**Rsrc2, Arginine/serine-rich coiled-coil protein 2 in Mus musculus [A2RTL5]**

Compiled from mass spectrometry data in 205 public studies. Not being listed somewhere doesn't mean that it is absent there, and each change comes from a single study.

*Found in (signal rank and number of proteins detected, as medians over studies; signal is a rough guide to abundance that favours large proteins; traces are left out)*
* cortical cultures; rank 580 of 1100 (1 study)
* activated CD4+ T cells; rank 1300 of 4600 (2 studies, 1200 to 1400)
* CGR8 cells; rank 1500 of 6000 (1 study)
* lung tumor-derived cells; rank 1000 of 1800 (1 study)
* lung adenocarcinoma cells; rank 1800 of 5500 (1 study)
* preMegE bone marrow progenitors; rank 1700 of 4200 (1 study)
* posterior presomitic mesoderm; rank 2300 of 7400 (1 study)
* preCFU-E bone marrow progenitors; rank 1800 of 4400 (1 study)
* microglia; rank 2200 of 6300 (7 studies, 1400 to 6700)
* anterior presomitic mesoderm; rank 2500 of 7500 (1 study)
* ML-1 cells; rank 2500 of 7000 (1 study)
* somites; rank 2600 of 7500 (1 study)
* MIN6 cells; rank 2700 of 8300 (1 study)
* round spermatids; rank 2400 of 6100 (2 studies, 2000 to 2700)
* lung fibroblasts; rank 2600 of 7100 (1 study)
* lymph node T cells; rank 2600 of 7000 (1 study)
* Hoxb8-derived macrophages; rank 2100 of 4300 (1 study)
* neocortex; rank 2400 of 5100 (1 study)
* activated splenocytes; rank 2300 of 5000 (1 study)
* spermatocytes; rank 2800 of 7000 (1 study)
* induced regulatory T cells; rank 2100 of 3800 (1 study)
* embryonic cerebral cortex; rank 2700 of 6200 (2 studies, 2400 to 3000)
* naive CD4+ T cells; rank 2100 of 3800 (1 study)
* CD4+ T cells; rank 2900 of 7100 (7 studies, 1700 to 3800)
* head; rank 2700 of 5800 (1 study)
* spinal cord stem cell cultures; rank 3100 of 7700 (1 study)
* retina; rank 2600 of 5300 (6 studies, 2000 to 2800)
* small cell lung cancer cells; rank 2700 of 5700 (1 study)
* embryonic stem cells; rank 2500 of 5200 (21 studies, middle half 2000 to 3000)
* spinal cord macrophages; rank 3300 of 8400 (1 study)
* BMA3.1A7 cells; rank 2700 of 5500 (1 study)
* primary myoblasts; rank 2800 of 6000 (1 study)
* Th2 cells; rank 3100 of 7200 (1 study)
* mIMCD-3 cells; rank 2600 of 5100 (2 studies, 2100 to 3100)
* astrocytes; rank 2900 of 6200 (1 study)
* gastruloids; rank 2600 of 5000 (1 study)
* embryo; rank 2900 of 5700 (1 study)
* γδT17 cells; rank 3000 of 6100 (1 study)
* neural retina; rank 3000 of 6200 (2 studies, 2900 to 3100)
* E0771 cells; rank 3000 of 6000 (1 study)
* mast cells; rank 3100 of 6600 (1 study)
* Paneth cells (Mus musculus with Salmonella enterica); rank 2600 of 4600 (1 study)
* testis; rank 3600 of 8400 (3 studies, 2300 to 4800)
* Paneth cells; rank 2700 of 4600 (1 study)
* embryonic fibroblasts; rank 3300 of 6900 (10 studies, middle half 3200 to 3500)
* hepatoma cells; rank 3700 of 8600 (1 study)
* Th17 cells; rank 3100 of 6000 (1 study)
* MEF cells; rank 2900 of 5100 (1 study)
* forebrain excitatory neurons; rank 2800 of 4700 (1 study)
* naive CD8+ T cells; rank 2800 of 4700 (2 studies, 2700 to 2900)
* IMG microglial cells; rank 3600 of 7700 (2 studies, 3400 to 3800)
* fibroblasts; rank 3300 of 6400 (2 studies, 2200 to 4400)
* cortical neurons; rank 3500 of 6900 (3 studies, 1800 to 4800)
* blood progenitor cells; rank 3800 of 8300 (1 study)
* LLC cells; rank 3100 of 5500 (1 study)
* glomerulus; rank 3400 of 6300 (1 study)
* NIH-3T3 cells; rank 3500 of 6800 (3 studies, 3300 to 4300)
* cerebellum; rank 3500 of 6600 (5 studies, 2000 to 4300)
* heart; rank 3000 of 4900 (3 studies, 2700 to 4900)
* cortical GFP-negative cells; rank 3000 of 4700 (1 study)
* large intestine; rank 3700 of 7300 (1 study)
* thymus; rank 3900 of 7900 (2 studies, 2700 to 5000)
* cerebral cortex; rank 3600 of 6800 (1 study)
* CD8+ T cells; rank 3600 of 6700 (12 studies, middle half 2500 to 3900)
* B cells; rank 3600 of 6800 (2 studies, 3400 to 3900)
* midbrain; rank 3200 of 5100 (1 study)
* T cells; rank 3700 of 6800 (2 studies, 3200 to 4200)
* spermatogonia; rank 3500 of 5900 (2 studies, 2800 to 4200)
* hippocampus; rank 3700 of 6600 (6 studies, 3100 to 5200)
* intestine; rank 4000 of 7800 (2 studies, 3800 to 4300)
* MutuDC cells; rank 3700 of 6400 (1 study)
* BV-2 cells; rank 3800 of 7100 (2 studies, 3700 to 3900)
* muscle stem cells; rank 3800 of 6900 (1 study)
* RAW264.7 cells; rank 3600 of 5700 (2 studies, 3400 to 3800)
* ovary; rank 4200 of 7900 (1 study)
* Hepa 1-6 cells; rank 3800 of 6100 (2 studies, 2300 to 5200)
* pluripotent stem cells; rank 4100 of 7000 (1 study)
* LM3 cells; rank 3700 of 5800 (1 study)
* pancreatic cancer cells; rank 4300 of 7100 (1 study)
* embryo head; rank 4300 of 7400 (1 study)
* cytotoxic T cells; rank 4200 of 6800 (2 studies, 3800 to 4500)
* colon epithelial cells; rank 4400 of 7300 (2 studies, 3400 to 5400)
* hematopoietic progenitor cells; rank 4200 of 6600 (1 study)
* bone marrow; rank 4500 of 7600 (2 studies, 2900 to 6200)
* AML cells; rank 3900 of 5600 (1 study)
* blood myeloid cells; rank 4100 of 6000 (1 study)
* liver; rank 4400 of 6900 (6 studies, 2800 to 6300)
* immortalized bone marrow-derived macrophages; rank 4200 of 6300 (1 study)
* lung; rank 4800 of 7900 (5 studies, 2200 to 6300)
* bone marrow-derived macrophages; rank 4200 of 6100 (1 study)
* cultured microglia; rank 4500 of 7000 (1 study)
* spleen; rank 4800 of 7900 (4 studies, 2200 to 5600)
* kidney glomerulus; rank 5100 of 8800 (1 study)
* C2C12 cells; rank 4700 of 7200 (1 study)
* striatum; rank 4700 of 7200 (4 studies, 2900 to 5400)
* splenic red pulp macrophages; rank 4500 of 6400 (1 study)
* stomach; rank 4900 of 7700 (2 studies, 4100 to 5800)
* kidney; rank 4800 of 7400 (5 studies, 110 to 6600)
* B16-F10 cells; rank 4900 of 7400 (1 study)
* primary neurons; rank 5500 of 9200 (1 study)
* brain; rank 5500 of 8300 (5 studies, 3700 to 5700)
* glomeruli; rank 6700 of 9700 (1 study)

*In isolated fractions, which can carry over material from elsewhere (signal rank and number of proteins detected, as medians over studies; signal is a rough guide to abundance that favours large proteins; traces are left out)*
* embryonic stem cells, chromatin; rank 570 of 3200 (5 studies, 170 to 810)
* liver, pericentric heterochromatin; rank 540 of 2100 (1 study)
* embryonic stem cells, nucleus; rank 980 of 6700 (1 study)
* liver, nucleus; rank 680 of 2800 (1 study)
* early differentiated embryonic stem cells, chromatin; rank 860 of 4200 (1 study)
* epiblast stem cells, chromatin; rank 850 of 4000 (1 study)
* brain, nucleus; rank 790 of 3100 (1 study)
* embryonic stem cells, nuclear extract; rank 920 of 3800 (1 study)
* bone marrow, cytoplasm; rank 1700 of 8000 (1 study)

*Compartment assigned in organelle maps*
* nucleus, non-chromatin; E14TG2a cells

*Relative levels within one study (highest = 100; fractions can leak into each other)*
* microglia 100, BV-2 cells 29, cultured microglia 12
* bone marrow 100, brain 81, subcutaneous white adipose tissue 80, kidney 77, down to gonadal adipose tissue 43
* fractions of neural stem cells: whole 100, nucleus 66, cytosol 47

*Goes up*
* immortalized mouse embryonic fibroblasts; Clpp knockout vs control, both with non-targeting siRNA: quantified only in CLPP KO (n=3)
* medium conditioned for 24 h by gonadal white adipose tissue adipocytes from high-fat-diet-fed mice; medium from Atg7 knockout adipocytes vs medium from wild type adipocytes, both on high-fat diet: 2.8× (n=4)
* intestinal epithelial cells isolated from the colon of mice; wild-type Citrobacter rodentium infection vs uninfected: 1.4× (n=2)
* mouse macrophages in culture; Neisseria OMVs (50 µg/mL, 24 h) vs PBS: 1.6× (n=3)
* cultured primary mouse mast cells; IgE and IL-4 vs untreated: 1.6× (n=4)
* mouse NIH-3T3 fibroblasts; valinomycin vs vehicle: quantified only in Valinomycin (n=3)
* primary hepatocytes isolated from liver of adult male C57BL/6NTac mice and 2D-cultured vs liver of adult male C57BL/6NTac mice; 24 h 2D culture of primary hepatocytes vs whole liver: 2.4× (n=8)

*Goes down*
* cytoplasmic fraction of bone marrow cells from INR leukemic mice co-cultured with bone marrow endothelial cells; Compound 27 Elovl1 inhibitor (5 days) vs vehicle: 1.5× (n=3)
* membrane fraction of bone marrow cells from INR leukemic mice co-cultured with bone marrow endothelial cells; Compound 27 Elovl1 inhibitor (7 days) vs vehicle: 1.6× (n=3)
* mouse embryonic fibroblasts and early iPSC colonies during reprogramming with Yamanaka factors; CYLD-deficient vs wild-type, day 3 of reprogramming: 1.6× (n=3)
* mouse embryonic fibroblasts and early iPSC colonies during reprogramming with Yamanaka factors; CYLD-deficient vs wild-type, day 4 of reprogramming: 1.6× (n=3)
* mouse embryonic stem cell-derived gastruloids; 48 h vs 0 h: 3× (n=3)
* mouse embryonic stem cell-derived gastruloids; 72 h vs 0 h: 2× (n=3)
* mouse embryonic stem cell-derived gastruloids; 96 h vs 0 h: 1.9× (n=3)
* mouse embryonic stem cell-derived gastruloids; 120 h vs 0 h: 1.5× (n=3)
* kidney of C57BL/6J mice; 4 weeks vs 1 week of age: 1.7× (n=10)
* mouse lung tumor-derived cells expressing Eml4-Alk variant 1; lorlatinib vs DMSO: 3.1× (n=4)
* mouse embryonic fibroblast (MEF) cells; osmotic stress (sucrose 450 mosm/L, 24 h) vs control medium, both Bpgm knockdown: 1.8× (n=5)
* oocytes isolated from mouse ovaries; postnatal day 5 vs day 2: 1.9× (n=6)
* pancreatic islets of female mice; beta-cell Vps41 knockout vs floxed control: 2.1× (n=3)

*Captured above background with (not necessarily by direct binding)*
* brain tissue of wild-type and R6/2 Huntington's disease model mice, co-immunoprecipitation; anti-RBM5 rabbit antibody pull-down vs no-antibody control, wild type: quantified only in WT RBM5 rabbit Ab (n=4)
* BioID streptavidin pull-downs from cultured mouse cortical neurons; MECP2 BioID pull-down vs luciferase BioID control: 2× (n=3)
* ChIP pull-downs of crosslinked chromatin from mouse R1E embryonic stem cells; TRF2 ChIP vs IgG ChIP: 3.3× (n=4)
* ChIP pull-downs of crosslinked chromatin from mouse liver; TRF2 ChIP vs IgG ChIP: quantified only in TRF2 ChIP (n=4)
* RIME antibody pull-downs from mouse Neuro-2a cells; anti-ARGLU1 pull-down vs IgG, both dexamethasone-treated: quantified only in ARGLU1 dexamethasone (n=2)

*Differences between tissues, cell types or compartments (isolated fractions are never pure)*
* Mus musculus; GFP-positive interneurons vs GFP-negative cells, both sham: 1.6× higher (n=6)

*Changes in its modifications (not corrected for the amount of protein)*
* S155 phosphorylation (A2RTL5): mouse Ba/F3 pro-B cells expressing JAK2; EPO vs untreated, wild-type JAK2: 3.6× higher (n=4)
* S157 phosphorylation (A2RTL5): mouse Ba/F3 pro-B cells expressing JAK2 V617F; MEK inhibitor vs DMSO: 1.6× higher (n=4)
* S159 phosphorylation (A2RTL5): mouse Ba/F3 pro-B cells expressing JAK2 V617F; MEK inhibitor vs DMSO: 1.7× higher (n=4)
* S163 phosphorylation (A2RTL5): mouse NIH3T3 cell clones stably expressing human Erk1; day 3 vs day 1 after plating, Erk1 R84H: 7.4× higher (n=3)
* S30 phosphorylation (UID127366): mouse IB10 embryonic stem cells; 1 Gy X-rays vs unirradiated, 5 min after irradiation: 1.6× higher (n=6)
* S30 phosphorylation (UID127366): mouse IB10 embryonic stem cells; 0.1 Gy X-rays vs unirradiated, 0.5 h after irradiation: 2× lower (n=6)
* S318 phosphorylation (A2RTL5): hippocampus of adult male C57BL/6N mice; pilocarpine-induced status epilepticus vs mock treatment, both 4 h after, diazepam given to both: 1.4× lower (n=4)
* S326 phosphorylation (A2RTL5): mouse embryonic stem cells grown in SILAC medium; etoposide (0.5 µM, 4 h) vs untreated: 1.6× lower (n=2)
* S45 phosphorylation (A2RTL5): 3T3-L1 adipocytes differentiated in culture from fibroblasts; insulin stimulation vs no insulin, both untreated: 4.1× higher (n=4)
* S45 phosphorylation (A2RTL5): mouse 3T3-L1 adipocytes differentiated in culture; insulin (100 nM, 10 min) vs no insulin, in control cells: 5× higher (n=6)
* S45 phosphorylation (A2RTL5): mouse 3T3-L1 adipocytes differentiated in culture; chronic insulin vs untreated, both insulin-stimulated: 2.5× lower (n=4)
* S45 phosphorylation (A2RTL5): mouse Ba/F3 pro-B cells expressing JAK2 V617F; Ybx1 shRNA knockdown vs non-targeting shRNA: 2.6× lower (n=4)
* S45 phosphorylation (A2RTL5): mouse Ba/F3 cells expressing FLT3-ITD with the insertion in the juxtamembrane domain; quizartinib (24 h) vs untreated: 2× lower (n=4)
* S45 phosphorylation (A2RTL5): Erk1-knockout, Erk2-null mouse embryonic stem cells expressing analogue-sensitive Erk2 Q103A and inducible cRAF-ErT2; 4OHT induction of cRAF-ErT2 (2 h) vs non-induced, both with DMSO: 2× higher (n=3)
* S45 phosphorylation (A2RTL5): Erk1-knockout, Erk2-null mouse embryonic stem cells expressing analogue-sensitive Erk2 Q103A and inducible cRAF-ErT2; 1-NM-PP1 vs DMSO pretreatment, both with 4OHT induction: 2.1× lower (n=3)
* S45 phosphorylation (A2RTL5): hippocampus of adult male C57BL/6N mice; pilocarpine-induced status epilepticus vs mock treatment, both 4 h after, diazepam given to both: 1.4× higher (n=4)
* S45 phosphorylation (A2RTL5): hippocampus of adult male C57BL/6N mice; pilocarpine-induced status epilepticus vs mock treatment, both 24 h after, diazepam given to both: 1.6× higher (n=4)
* S45 phosphorylation (A2RTL5): quiescent primary lung fibroblasts from mice, grown to confluence in culture; 32 °C vs 37 °C, both in 350 mOsm/l medium: 3.2× lower (n=2)
* S46 phosphorylation (A2RTL5): Erk1-knockout, Erk2-null mouse embryonic stem cells expressing analogue-sensitive Erk2 Q103A and inducible cRAF-ErT2; 4OHT induction of cRAF-ErT2 (2 h) vs non-induced, both with DMSO: 2.3× higher (n=3)
* S46 phosphorylation (A2RTL5): hippocampus of adult male C57BL/6N mice; pilocarpine-induced status epilepticus vs mock treatment, both 4 h after, diazepam given to both: 1.6× higher (n=4)
* S46 phosphorylation (A2RTL5): hippocampus of adult male C57BL/6N mice; pilocarpine-induced status epilepticus vs mock treatment, both 24 h after, diazepam given to both: 1.3× higher (n=4)